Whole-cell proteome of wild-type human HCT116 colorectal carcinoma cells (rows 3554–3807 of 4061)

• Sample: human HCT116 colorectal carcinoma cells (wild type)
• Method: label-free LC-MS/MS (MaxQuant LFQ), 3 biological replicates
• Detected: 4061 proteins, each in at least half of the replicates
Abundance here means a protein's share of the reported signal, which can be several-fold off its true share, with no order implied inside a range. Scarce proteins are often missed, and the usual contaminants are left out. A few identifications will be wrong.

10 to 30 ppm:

| symbol | protein name |
| --- | --- |
| ABAT | 4-aminobutyrate aminotransferase, mitochondrial |
| AFTPH | Aftiphilin |
| ALG9 | Alpha-1,2-mannosyltransferase ALG9 |
| ANAPC4 | Anaphase-promoting complex subunit 4 |
| ANKMY2 | Ankyrin repeat and MYND domain-containing protein 2 |
| AP2S1 | AP-2 complex subunit sigma |
| AP3S1 | AP-3 complex subunit sigma-1 |
| APP | Amyloid-beta precursor protein |
| ARFIP2 | Arfaptin-2 |
| ARHGAP35 | Rho GTPase-activating protein 35 |
| ARK2N | Protein ARK2N |
| ATF7IP | Activating transcription factor 7-interacting protein 1 |
| ATG5 | Autophagy protein 5 |
| AUH | Methylglutaconyl-CoA hydratase, mitochondrial |
| BLOC1S2 | Biogenesis of lysosome-related organelles complex 1 subunit 2 |
| BRD7 | Bromodomain-containing protein 7 |
| BRD8 | Bromodomain-containing protein 8 |
| C5orf24 | UPF0461 protein C5orf24 |
| C6orf120 | UPF0669 protein C6orf120 |
| CADM4 | Cell adhesion molecule 4 |
| CBL | E3 ubiquitin-protein ligase CBL |
| CBX4 | E3 SUMO-protein ligase CBX4 |
| CDKN1A | Cyclin-dependent kinase inhibitor 1 |
| CHAF1B | Chromatin assembly factor 1 subunit B |
| CHCHD5 | Coiled-coil-helix-coiled-coil-helix domain-containing protein 5 |
| COG8 | Conserved oligomeric Golgi complex subunit 8 |
| CPSF7 | Cleavage and polyadenylation specificity factor subunit 7 |
| CSPG4 | Chondroitin sulfate proteoglycan 4 |
| CTPS2 | CTP synthase 2 |
| CUL5 | Cullin-5 |
| DDB2 | DNA damage-binding protein 2 |
| DDHD1 | Phospholipase DDHD1 |
| DHRS4 | Dehydrogenase/reductase SDR family member 4 |
| DNAJB6 | DnaJ homolog subfamily B member 6 |
| DOCK6 | Dedicator of cytokinesis protein 6 |
| DPY19L1 | Protein C-mannosyl-transferase DPY19L1 |
| EHHADH | Peroxisomal bifunctional enzyme |
| EIF2B3 | Translation initiation factor eIF2B subunit gamma |
| EIF4ENIF1 | Eukaryotic translation initiation factor 4E transporter |
| ELF1 | ETS-related transcription factor Elf-1 |
| ERRFI1 | ERBB receptor feedback inhibitor 1 |
| EXOC4 | Exocyst complex component 4 |
| EZH2 | Histone-lysine N-methyltransferase EZH2 |
| FHIP2A | FHF complex subunit HOOK interacting protein 2A |
| GALNT7 | N-acetylgalactosaminyltransferase 7 |
| GNG7 | Guanine nucleotide-binding protein G(I)/G(S)/G(O) subunit gamma-7 |
| GOLM2 | Protein GOLM2 |
| GOLPH3L | Golgi phosphoprotein 3-like |
| GPT2 | Alanine aminotransferase 2 |
| GPX1 | Glutathione peroxidase 1 |
| GRB7 | Growth factor receptor-bound protein 7 |
| HIP1 | Huntingtin-interacting protein 1 |
| HOOK1 | Protein Hook homolog 1 |
| IFI35 | Interferon-induced 35 kDa protein |
| IFT27 | Intraflagellar transport protein 27 homolog |
| INTS13 | Integrator complex subunit 13 |
| IRS1 | Insulin receptor substrate 1 |
| KMT2A | Histone-lysine N-methyltransferase 2A |
| L3MBTL3 | Lethal(3)malignant brain tumor-like protein 3 |
| LUC7L | Putative RNA-binding protein Luc7-like 1 |
| LYRM7 | Complex III assembly factor LYRM7 |
| MAP7D1 | MAP7 domain-containing protein 1 |
| MAPKAPK3 | MAP kinase-activated protein kinase 3 |
| MARK2/MARK3/MARK1 | Serine/threonine-protein kinase MARK2 |
| MIER1 | Mesoderm induction early response protein 1 |
| MORC3 | MORC family CW-type zinc finger protein 3 |
| MPDU1 | Mannose-P-dolichol utilization defect 1 protein |
| MRPL48 | Large ribosomal subunit protein mL48 |
| MSL1 | Male-specific lethal 1 homolog |
| MSRA | Mitochondrial peptide methionine sulfoxide reductase |
| MTFP1 | Mitochondrial fission process protein 1 |
| MTO1 | 5-taurinomethyluridine-[tRNA] synthase subunit MTO1, mitochondrial |
| MYH2 | Myosin-2 |
| MYO1E | Unconventional myosin-Ie |
| NAPA | Alpha-soluble NSF attachment protein |
| NAT14 | Probable N-acetyltransferase 14 |
| NCBP3 | Nuclear cap-binding protein subunit 3 |
| NDUFA7 | NADH dehydrogenase [ubiquinone] 1 alpha subcomplex subunit 7 |
| NFAT5 | Nuclear factor of activated T-cells 5 |
| NKTR | NK-tumor recognition protein |
| NMNAT1 | Nicotinamide/nicotinic acid mononucleotide adenylyltransferase 1 |
| NT5C3B | 7-methylguanosine phosphate-specific 5'-nucleotidase |
| OSBPL3 | Oxysterol-binding protein-related protein 3 |
| OXA1L | Mitochondrial inner membrane protein OXA1L |
| PAK4 | Serine/threonine-protein kinase PAK 4 |
| PALS2 | Protein PALS2 |
| PARD3 | Partitioning defective 3 homolog |
| PATJ | InaD-like protein |
| PAWR | PRKC apoptosis WT1 regulator protein |
| PCMTD2 | Protein-L-isoaspartate O-methyltransferase domain-containing protein 2 |
| PDLIM2 | PDZ and LIM domain protein 2 |
| PEA15 | Astrocytic phosphoprotein PEA-15 |
| PHLDA2 | Pleckstrin homology-like domain family A member 2 |
| PLEKHA5 | Pleckstrin homology domain-containing family A member 5 |
| POGLUT1 | Protein O-glucosyltransferase 1 |
| POP7 | Ribonuclease P protein subunit p20 |
| PPCS | Phosphopantothenate--cysteine ligase |
| PPP1R18 | Phostensin |
| PSMG2 | Proteasome assembly chaperone 2 |
| RABGGTB | Geranylgeranyl transferase type-2 subunit beta |
| RAI1 | Retinoic acid-induced protein 1 |
| RAI14 | Ankycorbin |
| RAMAC | RNA guanine-N7 methyltransferase activating subunit |
| RBM19 | Probable RNA-binding protein 19 |
| RECQL | ATP-dependent DNA helicase Q1 |
| RFT1 | Man(5)GlcNAc(2)-PP-dolichol translocation protein RFT1 |
| RHOF | Rho-related GTP-binding protein RhoF |
| RIN1 | Ras and Rab interactor 1 |
| RNF114 | E3 ubiquitin-protein ligase RNF114 |
| RPUSD2 | Pseudouridylate synthase RPUSD2 |
| RTKN | Rhotekin |
| RUFY1 | RUN and FYVE domain-containing protein 1 |
| SEC14L2 | SEC14-like protein 2 |
| SERPINE2 | Glia-derived nexin |
| SETD3 | Actin-histidine N-methyltransferase |
| SH3BGRL | Adapter SH3BGRL |
| SINHCAF | SIN3-HDAC complex-associated factor |
| SLC27A4 | Long-chain fatty acid transport protein 4 |
| SMURF2 | E3 ubiquitin-protein ligase SMURF2 |
| SMYD5 | Protein-lysine N-trimethyltransferase SMYD5 |
| SNF8 | Vacuolar-sorting protein SNF8 |
| SNRNP27 | U4/U6.U5 small nuclear ribonucleoprotein 27 kDa protein |
| SORBS3 | Vinexin |
| SPINT1 | Kunitz-type protease inhibitor 1 |
| STXBP3 | Syntaxin-binding protein 3 |
| SYF2 | Pre-mRNA-splicing factor SYF2 |
| TAF10 | Transcription initiation factor TFIID subunit 10 |
| TBC1D10B | TBC1 domain family member 10B |
| TRIM24 | Transcription intermediary factor 1-alpha |
| TRIOBP | TRIO and F-actin-binding protein |
| TRMT61A | tRNA (adenine(58)-N(1))-methyltransferase catalytic subunit TRMT61A |
| UBR1 | E3 ubiquitin-protein ligase UBR1 |
| UNC119B | Protein unc-119 homolog B |
| UTP23 | rRNA-processing protein UTP23 homolog |
| VPS45 | Vacuolar protein sorting-associated protein 45 |
| ZFAND5 | AN1-type zinc finger protein 5 |

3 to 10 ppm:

| gene | protein |
| --- | --- |
| ACBD5 | Acyl-CoA-binding domain-containing protein 5 |
| ADO | 2-aminoethanethiol dioxygenase |
| ADPRS | ADP-ribosylhydrolase ARH3 |
| AGTRAP | Type-1 angiotensin II receptor-associated protein |
| ANKRD17 | Ankyrin repeat domain-containing protein 17 |
| APTX | Aprataxin |
| ARL6IP4 | ADP-ribosylation factor-like protein 6-interacting protein 4 |
| ATE1 | Arginyl-tRNA--protein transferase 1 |
| AVL9 | Late secretory pathway protein AVL9 homolog |
| B4GALT3 | Beta-1,4-galactosyltransferase 3 |
| BACC1 | BPTF-associated chromatin complex component 1 |
| BRCC3 | Lys-63-specific deubiquitinase BRCC36 |
| C11orf68 | UPF0696 protein C11orf68 |
| CACUL1 | CDK2-associated and cullin domain-containing protein 1 |
| CASP7 | Caspase-7 |
| CCDC86 | Coiled-coil domain-containing protein 86 |
| CCNH | Cyclin-H |
| CHCHD4 | Mitochondrial intermembrane space import and assembly protein 40 |
| CHCHD6 | MICOS complex subunit MIC25 |
| CLU | Clusterin |
| COA4 | Cytochrome c oxidase assembly factor 4 homolog, mitochondrial |
| CRIP1 | Cysteine-rich protein 1 |
| DCK | Deoxycytidine kinase |
| DCP1B | mRNA-decapping enzyme 1B |
| EXOC1 | Exocyst complex component 1 |
| FAM20B | Glycosaminoglycan xylosylkinase |
| FBXL18 | F-box/LRR-repeat protein 18 |
| FHOD1 | FH1/FH2 domain-containing protein 1 |
| FIBP | Acidic fibroblast growth factor intracellular-binding protein |
| FRG1 | Protein FRG1 |
| FSAF1 | 40S small subunit processome assembly factor 1 |
| GALNS | N-acetylgalactosamine-6-sulfatase |
| GAN | Gigaxonin |
| GCA | Grancalcin |
| GINS2 | DNA replication complex GINS protein PSF2 |
| GOLM1 | Golgi membrane protein 1 |
| GON7 | EKC/KEOPS complex subunit GON7 |
| GSTT2B/GSTT2 | Glutathione S-transferase theta-2B |
| HARS2 | Histidine--tRNA ligase, mitochondrial |
| HEATR3 | HEAT repeat-containing protein 3 |
| HEBP2 | Heme-binding protein 2 |
| HMGCR | 3-hydroxy-3-methylglutaryl-coenzyme A reductase |
| JMJD1C | Probable JmjC domain-containing histone demethylation protein 2C |
| KANK2 | KN motif and ankyrin repeat domain-containing protein 2 |
| KIN | DNA/RNA-binding protein KIN17 |
| LENG8 | Leukocyte receptor cluster member 8 |
| LIPA | Lysosomal acid lipase/cholesteryl ester hydrolase |
| LRSAM1 | E3 ubiquitin-protein ligase LRSAM1 |
| MAGT1 | Dolichyl-diphosphooligosaccharide--protein glycosyltransferase subunit MAGT1 |
| MCRIP1 | Mapk-regulated corepressor-interacting protein 1 |
| MED17 | Mediator of RNA polymerase II transcription subunit 17 |
| MLLT1 | Protein ENL |
| MMS22L | Protein MMS22-like |
| MRPL20 | Large ribosomal subunit protein bL20m |
| MRPL22 | Large ribosomal subunit protein uL22m |
| MRPL42 | Large ribosomal subunit protein mL42 |
| MRPS18A | Large ribosomal subunit protein mL66 |
| MRPS33 | Small ribosomal subunit protein mS33 |
| MYH4 | Myosin-4 |
| NDUFAF3 | NADH dehydrogenase [ubiquinone] 1 alpha subcomplex assembly factor 3 |
| NDUFB3 | NADH dehydrogenase [ubiquinone] 1 beta subcomplex subunit 3 |
| NSD2 | Histone-lysine N-methyltransferase NSD2 |
| NUDT1 | Oxidized purine nucleoside triphosphate hydrolase |
| NVL | Nuclear valosin-containing protein-like |
| OSBPL10 | Oxysterol-binding protein-related protein 10 |
| OTUD7B | OTU domain-containing protein 7B |
| PAFAH1B1 | Platelet-activating factor acetylhydrolase IB subunit beta |
| PIK3C2A | Phosphatidylinositol 4-phosphate 3-kinase C2 domain-containing subunit alpha |
| PIP4P2 | Type 2 phosphatidylinositol 4,5-bisphosphate 4-phosphatase |
| PLEK2 | Pleckstrin-2 |
| POLD2 | DNA polymerase delta subunit 2 |
| PPFIA1 | Liprin-alpha-1 |
| PPP1R21 | Protein phosphatase 1 regulatory subunit 21 |
| PRPF39 | Pre-mRNA-processing factor 39 |
| PSEN1/PSEN2 | Presenilin-1 |
| RAB3GAP1 | Rab3 GTPase-activating protein catalytic subunit |
| RAB3GAP2 | Rab3 GTPase-activating protein non-catalytic subunit |
| RAF1 | RAF proto-oncogene serine/threonine-protein kinase |
| RER1 | Protein RER1 |
| RNASEH2A | Ribonuclease H2 subunit A |
| RPP25L | Ribonuclease P protein subunit p25-like protein |
| RRP36 | Ribosomal RNA processing protein 36 homolog |
| RSBN1L | Lysine-specific demethylase RSBN1L |
| RTF2 | Replication termination factor 2 |
| SAC3D1 | SAC3 domain-containing protein 1 |
| SCAF11 | Protein SCAF11 |
| SIRT1 | NAD-dependent protein deacetylase sirtuin-1 |
| SLC12A7 | Solute carrier family 12 member 7 |
| SLC19A1 | Reduced folate transporter |
| SLC30A7 | Zinc transporter 7 |
| SLX9 | Ribosome biogenesis protein SLX9 homolog |
| SMDT1 | Essential MCU regulator, mitochondrial |
| SSU72 | RNA polymerase II subunit A C-terminal domain phosphatase SSU72 |
| STIM2 | Stromal interaction molecule 2 |
| STK26 | Serine/threonine-protein kinase 26 |
| SUDS3 | Sin3 histone deacetylase corepressor complex component SDS3 |
| SUMO1 | Small ubiquitin-related modifier 1 |
| TAOK1 | Serine/threonine-protein kinase TAO1 |
| TBC1D23 | TBC1 domain family member 23 |
| TBC1D24 | TBC1 domain family member 24 |
| TEFM | Transcription elongation factor, mitochondrial |
| THNSL1 | Threonine synthase-like 1 |
| TIGAR | Fructose-2,6-bisphosphatase TIGAR |
| TLE3 | Transducin-like enhancer protein 3 |
| TMEM147 | BOS complex subunit TMEM147 |
| TMX4 | Thioredoxin-related transmembrane protein 4 |
| TNFRSF10A | Tumor necrosis factor receptor superfamily member 10A |
| TOP3A | DNA topoisomerase 3-alpha |
| TRIM26 | Tripartite motif-containing protein 26 |
| TRIM4 | E3 ubiquitin-protein ligase TRIM4 |
| TXLNA | Alpha-taxilin |
| VGF | Neurosecretory protein VGF |
| WBP2 | WW domain-binding protein 2 |
| XRCC4 | DNA repair protein XRCC4 |
| YRDC | Threonylcarbamoyl-AMP synthase |
| YTHDF3 | YTH domain-containing family protein 3 |
| ZC3HC1 | Zinc finger C3HC-type protein 1 |
| ZNRD2 | Protein ZNRD2 |